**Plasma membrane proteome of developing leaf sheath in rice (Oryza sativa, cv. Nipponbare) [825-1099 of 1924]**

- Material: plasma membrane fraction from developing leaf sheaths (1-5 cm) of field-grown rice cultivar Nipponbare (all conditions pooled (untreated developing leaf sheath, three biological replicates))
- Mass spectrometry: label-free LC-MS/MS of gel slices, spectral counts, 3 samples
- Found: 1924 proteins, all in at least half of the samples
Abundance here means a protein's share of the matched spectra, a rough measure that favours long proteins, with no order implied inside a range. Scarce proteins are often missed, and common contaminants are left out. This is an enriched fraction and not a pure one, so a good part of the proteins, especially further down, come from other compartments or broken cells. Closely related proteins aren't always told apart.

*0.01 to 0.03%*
- 24K23.23, Putative amylogenin
- A0A0E0FF06, Protein RER1
- A0A0E0FF62, Protein kinase domain-containing protein
- A0A0E0FMP5, FKS1_dom1 domain-containing protein
- A0A0E0FP17, HP domain-containing protein
- A0A0E0FQ69, Uncharacterized protein
- A0A0E0FS73, Ras-related protein Rab7
- A0A0E0FSC0, STAS domain-containing protein
- A0A0E0FTI3, Uncharacterized protein
- A0A0E0FYB6, Uncharacterized protein
- A0A0E0G0R7, CASP-like protein
- A0A0E0G138, ATP synthase subunit alpha
- A0A0E0G221, Protein HEAVY METAL ATPASE 5
- A0A0E0G240, Protein kinase domain-containing protein
- A0A0E0GCD6, Mitochondrial phosphate transporter
- A0A0E0GDY3, Protein TPLATE
- A0A0E0GGK0, Major facilitator superfamily (MFS) profile domain-containing protein
- A0A0E0GL95, CASP-like protein
- A0A0E0GLD0, Armadillo repeat-containing domain-containing protein
- A0A0E0GM45, Ribosomal protein L19
- A0A0E0GNX0, 40S ribosomal protein SA
- A0A0E0GR48, UBA domain-containing protein
- A0A0E0GRP9, CNNM transmembrane domain-containing protein
- A0A0E0GVD7, non-specific serine/threonine protein kinase
- A0A0E0GX14, Major facilitator superfamily (MFS) profile domain-containing protein
- A0A0E0H2Z7, Glutaredoxin domain-containing protein
- A0A0E0H431, Glutathione peroxidase
- A0A0E0H808, Soluble inorganic pyrophosphatase
- A0A0E0H8J8, BAG domain-containing protein
- A0A0E0H9P6, TRASH domain-containing protein
- A0A0E0H9T1, Kinesin-like protein
- A0A0E0HC32, Uncharacterized protein
- A0A0E0HDS5, Mitochondrial fission 1 protein
- A0A0E0HFG7, Protein YIPF
- A0A0E0HHC3, Uncharacterized protein
- A0A0E0HHV3, WD_REPEATS_REGION domain-containing protein
- A0A0E0HJV0, FKS1_dom1 domain-containing protein
- A0A0E0HK23, 60S ribosomal protein L13
- A0A0E0HKI6, Ribosomal_S10 domain-containing protein
- A0A0E0HL60, Ubiquitin-like domain-containing protein
- A0A0E0HY93, NB-ARC domain-containing protein
- A0A0E0I2Z7, NPH3 domain-containing protein
- A0A0E0I476, AB hydrolase-1 domain-containing protein
- A0A0E0I556, Rho-GAP domain-containing protein
- A0A0E0I602, PPM-type phosphatase domain-containing protein
- A0A0E0I9V6, Protein kinase domain-containing protein
- A0A0E0IAN8, Phosphatidic acid phosphatase type 2/haloperoxidase domain-containing protein
- A0A0E0IDS4, Transmembrane 9 superfamily member
- A0A0E0IFG8, ER lumen protein-retaining receptor
- A0A0E0IL31, Uncharacterized protein
- A0A0E0ILZ1, DOMON domain-containing protein
- A0A0E0IM86, GRAM domain-containing protein
- A0A0E0IPN9, Profilin
- A0A0E0IR55, Uncharacterized protein
- A0A0E0IUL7, ABC transporter domain-containing protein
- A0A0E0IUR1, Trafficking protein particle complex subunit 13
- A0A0E0IUW5, Cytochrome b5 heme-binding domain-containing protein
- A0A0E0IWL0, 60S ribosomal protein L27
- A0A0E0IX20, PPM-type phosphatase domain-containing protein
- A0A0E0IY56, EF-hand domain-containing protein
- A0A0E0IYA6, CASP-like protein
- A0A0E0J706, Late embryogenesis abundant protein LEA-2 subgroup domain-containing protein
- A0A0E0JAV7, Eukaryotic translation initiation factor 5A
- adh1, ADH1
- B0FFN1, HR-like lesion-inducer family protein
- B0FFP0, Chloroplast 23 kDa polypeptide of photosystem II
- BSL1, Serine/threonine-protein phosphatase BSL1 homolog
- CESA5, Probable cellulose synthase A catalytic subunit 5 [UDP-forming]
- CESA9, Cellulose synthase A catalytic subunit 9 [UDP-forming]
- DHAR1, Probable glutathione S-transferase DHAR1, cytosolic
- E9LQP7, Small GTP binding protein Rab5
- ER2, LRR receptor-like serine/threonine-protein kinase ER2
- H0805A05.14, Serine/threonine protein phosphatase 2A regulatory subunit
- HRL, HRL protein
- LIM, LIM domain-containing protein
- LOC_Os03g10090, Mannitol transporter, putative, expressed
- LOC_Os03g10370, Os03g0200800 protein
- LOC_Os03g13800, Ribonucloprotein
- LOC_Os03g14450, Enolase 2, putative, expressed
- LOC_Os03g15630, Harpin-induced protein 1 containing protein, expressed
- LOC_Os03g21230, Os03g0329700 protein
- LOC_Os03g22140, Os03g0340700 protein
- LOC_Os03g37810, Expressed protein
- LOC_Os03g43990, Transposon protein, putative, Mutator sub-class, expressed
- LOC_Os03g46770, Glycin-rich RNA-binding protein
- LOC_Os03g53270, Os03g0744600 protein
- LOC_Os03g57040, AP complex subunit sigma
- LOC_Os03g64080, Retrotransposon protein, putative, Ty1-copia subclass
- LOC_Os11g05860, Harpin-induced protein 1 (Hin1), putative
- LOC_Os11g29700, Expressed protein
- LOC_Os12g08760, Carboxyvinyl-carboxyphosphonate phosphorylmutase, putative, expressed
- LOC_Os12g40010, Expressed protein
- LOC_Os12g44090, Leucine-rich repeat family protein, putative, expressed
- MLO, MLO-like protein
- OJ1119_A01.6, Putative 60S ribosomal protein L28
- OJ1656_E11.137, Os07g0175600 protein
- Os01g0108000, Os01g0108000 protein
- Os01g0166100, Probable staphylococcal-like nuclease CAN1
- Os01g0179300, Os01g0179300 protein
- Os01g0227300, Os01g0227300 protein
- Os01g0511300, Os01g0511300 protein
- Os01g0512100, Os01g0512100 protein
- Os01g0531500, Os01g0531500 protein
- Os01g0764000, Glutathione S-transferase 2
- Os01g0771900, Os01g0771900 protein
- Os01g0899000, Os01g0899000 protein
- Os02g0100300, Os02g0100300 protein
- Os02g0102900, 60 kDa chaperonin beta subunit
- Os02g0103700, Os02g0103700 protein
- Os02g0126700, Small nuclear ribonucleoprotein E
- Os02g0128600, Os02g0128600 protein
- Os02g0190500, Os02g0190500 protein
- Os02g0218200, Aminopeptidase M1-A
- Os02g0478700, 40S ribosomal protein S27
- Os02g0594100, Os02g0594100 protein
- Os02g0686400, Os02g0686400 protein
- Os02g0719000, Os02g0719000 protein
- Os02g0720200, Os02g0720200 protein
- Os02g0763000, Os02g0763000 protein
- Os02g0797700, Transmembrane 9 superfamily member
- Os02g0815000, Os02g0815000 protein
- Os03g0167100, Os03g0167100 protein
- Os03g0227000, Coatomer subunit gamma-1
- Os03g0645100, Pyruvate dehydrogenase E1 component subunit beta-4, chloroplastic
- Os04g0393900, Os04g0393900 protein
- Os04g0619400, OSJNBa0058K23.11 protein
- Os04g0619900, OSJNBa0058K23.16 protein
- Os04g0679100, Clathrin light chain 1
- Os04g0679200, Os04g0679200 protein
- Os05g0100800, Os05g0100800 protein
- Os05g0150900, Os05g0150900 protein
- Os05g0159100, Golgi apparatus membrane protein TVP23
- Os05g0399100, Os05g0399100 protein
- Os05g0459700, Os05g0459700 protein
- Os05g0461300, Os05g0461300 protein
- Os05g0477300, 40S ribosomal protein S26
- Os05g0490100, Os05g0490100 protein
- Os05g0508500, Thioredoxin
- Os05g0512400, Os05g0512400 protein
- Os06g0112400, Os06g0112400 protein
- Os06g0114700, Os06g0114700 protein
- Os06g0163300, Os06g0163300 protein
- Os06g0297700, Os06g0297700 protein
- Os06g0563300, Serine/threonine-protein phosphatase 2A 55 kDa regulatory subunit B
- Os06g0653100, Os06g0653100 protein
- Os06g0665000, ALA-interacting subunit
- Os07g0150200, 40S ribosomal protein S12
- Os07g0168600, Os07g0168600 protein
- Os07g0608500, Os07g0608500 protein
- Os08g0120200, Os08g0120200 protein
- Os08g0243900, Os08g0243900 protein
- Os08g0276400, Os08g0276400 protein
- Os08g0420600, Os08g0420600 protein
- Os09g0127800, Coatomer subunit alpha-3
- Os10g0462900, 60 kDa chaperonin
- OsI_01264, Transcription factor Pur-alpha 1
- OsI_02873, Uncharacterized protein
- OsI_03305, ATP synthase subunit beta
- OsI_03730, Protein kinase domain-containing protein
- OsI_04340, Histone H4
- OsI_04345, Uncharacterized protein
- OsI_04557, Uncharacterized protein
- OsI_04776, Uncharacterized protein
- OsI_05319, t-SNARE coiled-coil homology domain-containing protein
- OsI_05416, Uncharacterized protein
- OsI_05466, Small nuclear ribonucleoprotein Sm D3
- OsI_06059, Ribosomal_L18e/L15P domain-containing protein
- OsI_06285, Alba domain-containing protein
- OsI_06482, Actin-related protein 2/3 complex subunit 3
- OsI_08192, Proteasome subunit alpha type
- OsI_08254, STI1 domain-containing protein
- OsI_09223, Eukaryotic translation initiation factor 3 subunit G
- OsI_09344, Proliferating cell nuclear antigen
- OsI_09659, C2 NT-type domain-containing protein
- OsI_09809, 2-Hacid_dh_C domain-containing protein
- OsI_09914, Methyltransferase
- OsI_10282, Protein kinase domain-containing protein
- OsI_11506, Ribosomal_L18e/L15P domain-containing protein
- OsI_11562, Protein kinase domain-containing protein
- OsI_11742, t-SNARE coiled-coil homology domain-containing protein
- OsI_11874, 40S ribosomal protein S6
- OsI_13337, Adenylyl cyclase-associated protein
- OsI_13523, Str_synth domain-containing protein
- OsI_13929, Thioredoxin
- OsI_13993, Phytocyanin domain-containing protein
- OsI_14140, DUF641 domain-containing protein
- OsI_14324, AvrRpt-cleavage domain-containing protein
- OsI_15576, Eukaryotic translation initiation factor 3 subunit H
- OsI_16063, Signal peptidase complex subunit 2
- OsI_16488, 6,7-dimethyl-8-ribityllumazine synthase
- OsI_17293, Uncharacterized protein
- OsI_18064, Uncharacterized protein
- OsI_18273, Uncharacterized protein
- OsI_18614, Thioredoxin
- OsI_19205, Eukaryotic translation initiation factor 3 subunit I
- OsI_19411, MHD domain-containing protein
- OsI_19425, Small nuclear ribonucleoprotein Sm D2
- OsI_20226, 60S ribosomal protein L36
- OsI_20273, non-specific serine/threonine protein kinase
- OsI_20311, Exocyst subunit Exo70 family protein
- OsI_20938, RING-type E3 ubiquitin transferase
- OsI_24575, Uncharacterized protein
- OsI_24969, Protein kinase domain-containing protein
- OsI_26845, Ribosomal_L18e/L15P domain-containing protein
- OsI_26984, GOLD domain-containing protein
- OsI_27571, Protein kinase domain-containing protein
- OsI_27602, 60S acidic ribosomal protein P1
- OsI_27863, MSP domain-containing protein
- OsI_27928, MOB kinase activator-like 1A
- OsI_30281, Photosystem I reaction center subunit II, chloroplastic
- OsI_30396, Polyadenylate-binding protein
- OsI_32096, Uncharacterized protein
- OsI_32494, Uncharacterized protein
- OsI_32894, Uncharacterized protein
- OsI_34018, DUF1681 domain-containing protein
- OsI_34332, Cytochrome b5 heme-binding domain-containing protein
- OsI_34457, DUF862 domain-containing protein
- OsI_34679, Calcineurin B-like protein
- OsI_36425, GOST seven transmembrane domain-containing protein
- OsI_36542, TPX2 domain-containing protein
- OsI_37606, Uncharacterized protein
- OsI_37667, Tr-type G domain-containing protein
- OsI_38468, 40S ribosomal protein S29
- OSJNBa0004L11.14, BRASSINOSTEROID INSENSITIVE 1-associated receptor kinase 1, putative, expressed
- OSJNBa0010I09.4, Os03g0778100 protein
- OSJNBa0011L14.7, Uncharacterized protein
- OSJNBa0057L21.1, Dynamin-related protein 1C, putative, expressed
- OSJNBa0087F21.6, Putative villin
- OSJNBb0081K01.7, Expressed protein
- OsJ_00602, Serine/threonine protein phosphatase 2A regulatory subunit
- OsJ_03530, Aspartate aminotransferase
- OsJ_05217, TPR_REGION domain-containing protein
- OsJ_05303, CPSF_A domain-containing protein
- OsJ_06051, phosphoenolpyruvate carboxylase
- OsJ_08189, Protein kinase domain-containing protein
- OsJ_09196, FKS1_dom1 domain-containing protein
- OsJ_12658, Phytocyanin domain-containing protein
- OsJ_18278, S4 RNA-binding domain-containing protein
- OsJ_19735, RNA polymerase sigma factor
- OsJ_21407, CMP/dCMP-type deaminase domain-containing protein
- OsJ_22609, Mitogen-activated protein kinase
- OsJ_22657, t-SNARE coiled-coil homology domain-containing protein
- OsJ_25118, VWFA domain-containing protein
- OsJ_26651, Fiber protein Fb34
- OsJ_27983, J domain-containing protein
- OsJ_29920, leucine--tRNA ligase
- OsJ_31927, Nascent polypeptide-associated complex subunit beta
- OsJ_33034, LEA_2 domain-containing protein
- OsJ_36536, ATP citrate synthase
- P0030H06.103-1, COP1-interacting protein 7 (CIP7)-like protein
- P0045D08.119, Putative C2 domain-containing protein
- P0434B04.35-1, Os01g0150000 protein
- P0504D03.30-2, Os01g0513700 protein
- P0513E02.24, Phospholipid-transporting ATPase
- P0560B06.11, Os01g0367700 protein
- P0623A10.9-1, Os06g0686400 protein
- P0683C09.118, Auxin-regulated protein-like
- P0683F02.4-1, Os01g0856800 protein
- P0686C03.148, Calcium-transporting ATPase
- P0690B02.26-1, Os01g0721900 protein
- PIN3A, Auxin efflux carrier component 3a
- PP2A4, Serine/threonine-protein phosphatase PP2A-4 catalytic subunit
- PSD2, Phosphatidylserine decarboxylase proenzyme 2
- q3037.12, Peroxidase
- RAC1, Rac-like GTP-binding protein 1
- RAC5, Rac-like GTP-binding protein 5
- RCABP89, Chlorophyll a-b binding protein, chloroplastic
- RCS3, Cysteine synthase
- RGG2, Guanine nucleotide-binding protein subunit gamma 2
- RPN2, Dolichyl-diphosphooligosaccharide--protein glycosyltransferase subunit 2
- SCAMP1, Putative secretory carrier-associated membrane protein 1
- TIP1-1, Probable aquaporin TIP1-1
- UAM3, UDP-arabinopyranose mutase 3
- UGD4, UDP-glucose 6-dehydrogenase 4
- YCHF1, Obg-like ATPase 1